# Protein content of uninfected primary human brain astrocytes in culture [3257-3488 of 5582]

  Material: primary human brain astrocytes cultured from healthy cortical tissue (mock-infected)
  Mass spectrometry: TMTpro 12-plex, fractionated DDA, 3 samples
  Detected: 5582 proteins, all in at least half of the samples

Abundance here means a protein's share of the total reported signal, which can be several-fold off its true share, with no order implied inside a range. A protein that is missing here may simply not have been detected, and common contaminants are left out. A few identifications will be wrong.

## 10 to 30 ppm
  AASDHPPT [Q9NRN7]
  AATF [Q9NY61]
  ABI1 [Q8IZP0]
  ABRAXAS2 [Q15018]
  ADARB1 [P78563]
  AGO2 [Q9UKV8]
  ANAPC1 [Q9H1A4]
  ANK3 [Q12955]
  APIP [Q96GX9]
  AQP1 [P29972]
  ARFIP2 [P53365]
  ARG1 [P05089]
  ARL2 [P36404]
  ATG7 [O95352]
  ATM [Q13315]
  ATP6V0A2 [Q9Y487]
  ATP6V1G1 [O75348]
  B3GALT6 [Q96L58]
  B3GLCT [Q6Y288]
  BRD4 [O60885]
  BRD7 [Q9NPI1]
  BTN3A3 [O00478]
  BYSL [Q13895]
  C11orf68 [Q9H3H3]
  C1orf198 [Q9H425]
  C8orf82 [Q6P1X6]
  CARD19 [Q96LW7]
  CASP3 [P42574]
  CBSL [P0DN79]
  CCDC22 [O60826]
  CCDC86 [Q9H6F5]
  CD55 [P08174]
  CD82 [P27701]
  CDIPT [O14735]
  CEPT1 [Q9Y6K0]
  CFI [P05156]
  CLNS1A [P54105]
  CNOT9 [Q92600]
  COA1 [Q9GZY4]
  COA3 [Q9Y2R0]
  COG1 [Q8WTW3]
  COG3 [Q96JB2]
  COPS7A [Q9UBW8]
  COPS8 [Q99627]
  CRELD2 [Q6UXH1]
  CSK [P41240]
  CTBP2 [P56545]
  CTSL [P07711]
  CYB561A3 [Q8NBI2]
  CYP2U1 [Q7Z449]
  DCAF7 [P61962]
  DDX41 [Q9UJV9]
  DDX47 [Q9H0S4]
  DDX52 [Q9Y2R4]
  DHRS3 [O75911]
  DNPEP [Q9ULA0]
  DRAP1 [Q14919]
  DYNLRB1 [Q9NP97]
  ECSIT [Q9BQ95]
  EFHD1 [Q9BUP0]
  ELOVL1 [Q9BW60]
  ENDOG [Q14249]
  ENPP4 [Q9Y6X5]
  EPB41L5 [Q9HCM4]
  EPS8L2 [Q9H6S3]
  ERBB2 [P04626]
  EXOSC6 [Q5RKV6]
  FAM120C [Q9NX05]
  FARP2 [O94887]
  GABPA [Q06546]
  GLT8D1 [Q68CQ7]
  GMPPB [Q9Y5P6]
  GOLGA8R [I6L899]
  GORASP1 [Q9BQQ3]
  GPAT4 [Q86UL3]
  GTF2E2 [P29084]
  GTF3C5 [Q9Y5Q8]
  GUK1 [Q16774]
  H2BC26 [Q8N257]
  HBS1L [Q9Y450]
  HDHD2 [Q9H0R4]
  HEATR3 [Q7Z4Q2]
  HLA-DPB1 [P04440]
  HLA-H [P01893]
  HSD17B8 [Q92506]
  HTRA2 [O43464]
  IFI35 [P80217]
  IMPA1 [P29218]
  INTS5 [Q6P9B9]
  ISCA2 [Q86U28]
  ISYNA1 [Q9NPH2]
  ITM2B [Q9Y287]
  ITPR1 [Q14643]
  JPT2 [Q9H910]
  KIF13B [Q9NQT8]
  KPNA4 [O00629]
  L2HGDH [Q9H9P8]
  LIMCH1 [Q9UPQ0]
  LRP10 [Q7Z4F1]
  LTBP3 [Q9NS15]
  MACROD1 [Q9BQ69]
  MAN1A1 [P33908]
  MAPK14 [Q16539]
  MAPRE3 [Q9UPY8]
  MMGT1 [Q8N4V1]
  MPV17 [P39210]
  MRPL21 [Q7Z2W9]
  MRPL50 [Q8N5N7]
  MRPL53 [Q96EL3]
  MRPS18B [Q9Y676]
  MTFR1L [Q9H019]
  MTPN [P58546]
  MTRES1 [Q9P0P8]
  MYCBP2 [O75592]
  MYO1F [O00160]
  NDC1 [Q9BTX1]
  NDUFA5 [Q16718]
  NFIC [P08651]
  NGDN [Q8NEJ9]
  NHLRC2 [Q8NBF2]
  NID2 [Q14112]
  NLRX1 [Q86UT6]
  NOC4L [Q9BVI4]
  NOTCH3 [Q9UM47]
  NPM3 [O75607]
  NPR3 [P17342]
  NT5C2 [P49902]
  NUMB [P49757]
  OAS1 [P00973]
  OSBPL5 [Q9H0X9]
  PAK4 [O96013]
  PANX1 [Q96RD7]
  PAPOLA [P51003]
  PDXK [O00764]
  PIGG [Q5H8A4]
  PIP4P2 [Q8N4L2]
  PITHD1 [Q9GZP4]
  PKD2 [Q13563]
  PKN2 [Q16513]
  PMVK [Q15126]
  PODXL [O00592]
  PPAT [Q06203]
  PPFIA1 [Q13136]
  PPP4R2 [Q9NY27]
  PPT2 [Q9UMR5]
  PPWD1 [Q96BP3]
  PRKACA [P17612]
  PRRC2A [P48634]
  PRUNE2 [Q8WUY3]
  PSMD9 [O00233]
  PXYLP1 [Q8TE99]
  QRICH1 [Q2TAL8]
  RAB11B [Q15907]
  RAB12 [Q6IQ22]
  RAB2B [Q8WUD1]
  RAB3D [O95716]
  RAB9A [P51151]
  RAP1A [P62834]
  RBBP5 [Q15291]
  RBBP6 [Q7Z6E9]
  RBM19 [Q9Y4C8]
  RBPJ [Q06330]
  RECK [O95980]
  RELA [Q04206]
  RIDA [P52758]
  RIOX1 [Q9H6W3]
  RPF1 [Q9H9Y2]
  RPP30 [P78346]
  RPRD1A [Q96P16]
  RRP1B [Q14684]
  S100A16 [Q96FQ6]
  SDHD [O14521]
  SELENON [Q9NZV5]
  SGTA [O43765]
  SIDT2 [Q8NBJ9]
  SIGMAR1 [Q99720]
  SLC12A7 [Q9Y666]
  SLC17A5 [Q9NRA2]
  SLC1A3 [P43003]
  SLC38A10 [Q9HBR0]
  SLC39A6 [Q13433]
  SMAP1 [Q8IYB5]
  SMARCD1 [Q96GM5]
  SNX17 [Q15036]
  SORBS3 [O60504]
  SORD [Q00796]
  SPIN1 [Q9Y657]
  SRBD1 [Q8N5C6]
  SRC [P12931]
  STK11IP [Q8N1F8]
  STK38 [Q15208]
  SUCO [Q9UBS9]
  SYPL1 [Q16563]
  TACC1 [O75410]
  TBC1D13 [Q9NVG8]
  TCEAL3 [Q969E4]
  TCF25 [Q9BQ70]
  TIMM29 [Q9BSF4]
  TLE1 [Q04724]
  TMED3 [Q9Y3Q3]
  TMEM160 [Q9NX00]
  TMEM263 [Q8WUH6]
  TMEM63A [O94886]
  TMEM70 [Q9BUB7]
  TMTC4 [Q5T4D3]
  TMX4 [Q9H1E5]
  TNFRSF10B [O14763]
  TOR1B [O14657]
  TOR4A [Q9NXH8]
  TP53I11 [O14683]
  TRAPPC3 [O43617]
  TRAPPC4 [Q9Y296]
  TRIP10 [Q15642]
  TSNAX [Q99598]
  TSPAN3 [O60637]
  TSR1 [Q2NL82]
  TTC19 [Q6DKK2]
  TTN [Q8WZ42]
  TUBA1A [Q71U36]
  TXNIP [Q9H3M7]
  TXNL4A [P83876]
  UBA5 [Q9GZZ9]
  UBE2G1 [P62253]
  UBE2Z [Q9H832]
  UBE3C [Q15386]
  UBQLN1 [Q9UMX0]
  UROD [P06132]
  USP11 [P51784]
  WARS2 [Q9UGM6]
  YES1 [P07947]
  ZC3H7A [Q8IWR0]
  ZCCHC8 [Q6NZY4]